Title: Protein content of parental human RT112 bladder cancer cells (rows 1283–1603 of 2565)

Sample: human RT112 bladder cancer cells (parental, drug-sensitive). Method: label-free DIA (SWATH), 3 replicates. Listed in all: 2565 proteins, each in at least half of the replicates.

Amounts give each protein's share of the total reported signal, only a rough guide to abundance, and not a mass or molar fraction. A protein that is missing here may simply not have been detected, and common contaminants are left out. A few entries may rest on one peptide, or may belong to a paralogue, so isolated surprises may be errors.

- COPS7B | 0.018%, seen in 2 of 3
- HMGCS1 | 0.018%
- DPYSL2 | 0.018%
- SRC | 0.018%, seen in 2 of 3
- DDX39A | 0.018%, seen in 2 of 3
- EXOC8 | 0.018%
- IMP4 | 0.018%
- ESRP2 | 0.018%, seen in 2 of 3
- RAC1 | 0.018%, seen in 2 of 3
- SH3GLB2 | 0.018%
- UBA5 | 0.018%
- SRRT | 0.018%
- PSAP | 0.018%
- AGFG1 | 0.018%
- ARF5 | 0.018%, seen in 2 of 3
- CCAR1 | 0.018%
- GTF2A1 | 0.018%, seen in 2 of 3
- NOP56 | 0.018%
- WDR12 | 0.018%, seen in 2 of 3
- NIP7 | 0.018%
- LGALS8 | 0.018%
- MRPL50 | 0.018%
- DIABLO | 0.018%
- EIF2B2 | 0.018%
- ARFIP1 | 0.018%
- CAND1 | 0.018%
- IDI1 | 0.018%
- MMP14 | 0.018%
- COPS4 | 0.018%
- SMC1A | 0.018%
- AHR | 0.018%
- ITPA | 0.018%
- CTBP2 | 0.018%
- GRSF1 | 0.018%, seen in 2 of 3
- CAD | 0.018%
- ATG3 | 0.018%
- TNKS1BP1 | 0.018%
- QDPR | 0.018%
- SCAMP4 | 0.017%
- IRGQ | 0.017%
- CRK | 0.017%
- WDR44 | 0.017%, seen in 2 of 3
- SMC4 | 0.017%
- PCBD1 | 0.017%
- LARP4 | 0.017%
- ATXN10 | 0.017%
- POFUT1 | 0.017%
- GNL1 | 0.017%
- LARP1 | 0.017%
- RPA2 | 0.017%
- YIPF5 | 0.017%, seen in 2 of 3
- GUK1 | 0.017%
- TJP2 | 0.017%
- MARS1 | 0.017%
- UBR4 | 0.017%
- TCEA1 | 0.017%
- IDH3A | 0.017%
- PSMA7 | 0.017%
- SKIC8 | 0.017%, seen in 2 of 3
- TYMS | 0.017%, seen in 2 of 3
- PSMD11 | 0.017%
- LIPA | 0.017%, seen in 2 of 3
- P3H1 | 0.017%, seen in 2 of 3
- PPP6R1 | 0.017%
- ADPRS | 0.017%
- SF3B6 | 0.017%
- TRA2A | 0.017%, seen in 2 of 3
- LIG3 | 0.017%
- ZC3HAV1 | 0.017%
- FAM107B | 0.017%
- PLEKHA5 | 0.017%
- TTC1 | 0.017%
- SMARCC1 | 0.017%
- ZC3H4 | 0.017%
- ACACA | 0.017%
- PPP1R12A | 0.017%
- BUD31 | 0.017%
- TRIP10 | 0.017%
- ETF1 | 0.017%
- RPP30 | 0.017%
- NACC1 | 0.017%
- PLS1 | 0.017%
- ECHDC1 | 0.017%
- COPG1 | 0.017%
- GSTO1 | 0.017%
- HEBP1 | 0.017%
- TMED7 | 0.017%
- GID8 | 0.017%, seen in 2 of 3
- RABGGTA | 0.017%
- C12orf57 | 0.017%
- PTPRK | 0.017%
- SLC9A1 | 0.017%, seen in 2 of 3
- CSNK2B | 0.017%
- DCTN1 | 0.017%
- FIP1L1 | 0.017%
- RPAP3 | 0.017%, seen in 2 of 3
- GPX2 | 0.017%
- YTHDF2 | 0.017%, seen in 2 of 3
- DAP3 | 0.017%
- PIH1D1 | 0.017%
- VPS28 | 0.017%
- OSGEP | 0.017%, seen in 2 of 3
- ADIRF | 0.017%
- OXSR1 | 0.017%
- SSBP1 | 0.017%
- PMM2 | 0.017%
- SRP19 | 0.017%
- MYH14 | 0.017%
- MAPK14 | 0.016%
- SMAP1 | 0.016%
- TSSC4 | 0.016%, seen in 2 of 3
- IRF2BP2 | 0.016%
- TRRAP | 0.016%, seen in 2 of 3
- PRMT5 | 0.016%
- MAPK1 | 0.016%
- ZNF428 | 0.016%
- SGTA | 0.016%, seen in 2 of 3
- PRPS2 | 0.016%
- NELFA | 0.016%
- NCAPG | 0.016%, seen in 2 of 3
- PRMT1 | 0.016%
- CUSTOS | 0.016%, seen in 2 of 3
- ZFYVE16 | 0.016%
- SUPT4H1 | 0.016%
- DCAF7 | 0.016%
- PSMD7 | 0.016%
- CAT | 0.016%
- TARS1 | 0.016%
- NAE1 | 0.016%
- COPB1 | 0.016%
- NUP155 | 0.016%
- NDUFS6 | 0.016%
- PWP2 | 0.016%
- MRE11 | 0.016%
- COL14A1 | 0.016%, seen in 2 of 3
- SH3BP1 | 0.016%, seen in 2 of 3
- PPCS | 0.016%
- STK26 | 0.016%
- PPP2R1A | 0.016%
- PLOD2 | 0.016%
- TRADD | 0.016%
- RRP15 | 0.016%
- STAT1 | 0.016%
- TBL3 | 0.016%
- SOD2 | 0.016%
- COX6B1 | 0.016%
- LRRFIP1 | 0.016%
- IMPA1 | 0.016%
- RPL36 | 0.016%
- TUBB | 0.016%
- ACSS2 | 0.016%, seen in 2 of 3
- BRIX1 | 0.016%
- NIT1 | 0.016%
- IFIT1 | 0.016%
- CLIP1 | 0.016%
- ATP1B3 | 0.016%
- RBBP7 | 0.016%
- GSTK1 | 0.016%
- A2ML1 | 0.016%
- CAPN2 | 0.016%
- PEF1 | 0.016%, seen in 2 of 3
- ARMC6 | 0.016%
- ERAP1 | 0.016%
- PRKDC | 0.016%
- CTNNB1 | 0.016%
- DUSP3 | 0.016%
- HUWE1 | 0.016%
- POLA2 | 0.016%
- SEPTIN8 | 0.016%
- STAM | 0.016%, seen in 2 of 3
- FAF1 | 0.016%
- ISG15 | 0.016%, seen in 2 of 3
- PDS5A | 0.015%
- CES1 | 0.015%, seen in 2 of 3
- QTRT2 | 0.015%
- ACY1 | 0.015%
- TNS4 | 0.015%, seen in 2 of 3
- FAF2 | 0.015%, seen in 2 of 3
- TES | 0.015%
- PKP3 | 0.015%
- NLRP2 | 0.015%
- MYBBP1A | 0.015%
- RPF2 | 0.015%
- SLMAP | 0.015%
- EIF4G2 | 0.015%
- GAN | 0.015%
- UBE4A | 0.015%
- XPO1 | 0.015%
- PITHD1 | 0.015%, seen in 2 of 3
- ISYNA1 | 0.015%
- SERPINB8 | 0.015%, seen in 2 of 3
- CD2AP | 0.015%
- CLTB | 0.015%, seen in 2 of 3
- CSTF3 | 0.015%
- PRKAR2A | 0.015%
- CUL4A | 0.015%
- COL4A1 | 0.015%
- ENOPH1 | 0.015%
- H1-5 | 0.015%
- DLG1 | 0.015%
- ZPR1 | 0.015%
- TRMT5 | 0.015%
- MED4 | 0.015%
- CCDC9 | 0.015%
- AKAP12 | 0.015%, seen in 2 of 3
- PCYT1A | 0.015%
- ATP1B1 | 0.015%, seen in 2 of 3
- PMPCB | 0.015%
- SYNM | 0.015%
- MAPK13 | 0.015%
- STK4 | 0.015%
- UGDH | 0.015%
- COPS3 | 0.015%
- THOC6 | 0.015%
- TMEM43 | 0.015%, seen in 2 of 3
- SAE1 | 0.015%
- ACAT1 | 0.015%
- CS | 0.015%
- COL15A1 | 0.015%
- DDX23 | 0.015%
- DNAJC8 | 0.015%
- HEXA | 0.015%
- DPP3 | 0.015%
- PPP1R9B | 0.015%, seen in 2 of 3
- PLIN3 | 0.015%
- BICD2 | 0.015%
- NT5DC1 | 0.015%
- LIMA1 | 0.015%
- AVL9 | 0.015%
- CSTF1 | 0.015%
- HTATSF1 | 0.015%, seen in 2 of 3
- CASP6 | 0.015%, seen in 2 of 3
- VASP | 0.015%
- KLC1 | 0.015%
- GET3 | 0.015%
- AIFM1 | 0.015%
- HNRNPA3 | 0.015%
- PARD3 | 0.015%
- SNW1 | 0.015%
- POLR2H | 0.015%
- NUCB1 | 0.015%
- HSD17B8 | 0.015%
- ELP3 | 0.015%
- GTF2F2 | 0.015%
- GRHPR | 0.014%
- PDCL3 | 0.014%
- COX5A | 0.014%, seen in 2 of 3
- EIF2B3 | 0.014%
- DKC1 | 0.014%
- CCDC86 | 0.014%, seen in 2 of 3
- CORO7 | 0.014%
- PFAS | 0.014%
- ACAA1 | 0.014%
- EPHX1 | 0.014%, seen in 2 of 3
- TMEM11 | 0.014%
- PREP | 0.014%
- ATAD3A | 0.014%
- NRDC | 0.014%, seen in 2 of 3
- STEAP3 | 0.014%
- REEP5 | 0.014%
- ZC3H18 | 0.014%, seen in 2 of 3
- PFKL | 0.014%
- ALDH18A1 | 0.014%
- ARHGAP1 | 0.014%
- S100A13 | 0.014%
- DDX54 | 0.014%, seen in 2 of 3
- HEATR1 | 0.014%
- CCDC50 | 0.014%, seen in 2 of 3
- AHNAK2 | 0.014%
- CARM1 | 0.014%
- TATDN1 | 0.014%
- IFT25 | 0.014%
- MYD88 | 0.014%
- SARS1 | 0.014%
- PIK3C3 | 0.014%
- SDF2L1 | 0.014%
- CCDC6 | 0.014%
- SNRNP200 | 0.014%
- ZC3H14 | 0.014%, seen in 2 of 3
- WARS1 | 0.014%
- LSS | 0.014%
- GNAI3 | 0.014%
- SNRPA | 0.014%
- DCTPP1 | 0.014%
- FTO | 0.014%
- NDUFA10 | 0.014%
- SMS | 0.014%
- FAM83H | 0.014%
- PMVK | 0.014%
- RPN1 | 0.014%
- LRBA | 0.014%
- DYNC1H1 | 0.014%
- AP3B1 | 0.014%
- SLTM | 0.014%, seen in 2 of 3
- INPP4B | 0.014%
- EIF4A2 | 0.014%
- POLR1C | 0.014%
- QSOX1 | 0.014%
- LYAR | 0.014%
- EIF2B4 | 0.014%
- PHF14 | 0.014%, seen in 2 of 3
- NUP50 | 0.014%
- PRPF8 | 0.014%
- ROCK1 | 0.014%, seen in 2 of 3
- RBM3 | 0.014%, seen in 2 of 3
- SF3B1 | 0.014%
- ESRP1 | 0.014%
- ABHD14B | 0.014%
- GNL3 | 0.014%
- NUP85 | 0.013%, seen in 2 of 3
- NDUFA5 | 0.013%
- EFHD2 | 0.013%
- DIAPH2 | 0.013%
- STAG2 | 0.013%, seen in 2 of 3
- GLUD1 | 0.013%
- RPL23 | 0.013%, seen in 2 of 3
- UPP1 | 0.013%, seen in 2 of 3
- HSD17B10 | 0.013%
- DCK | 0.013%
- ALYREF | 0.013%
- RABEP2 | 0.013%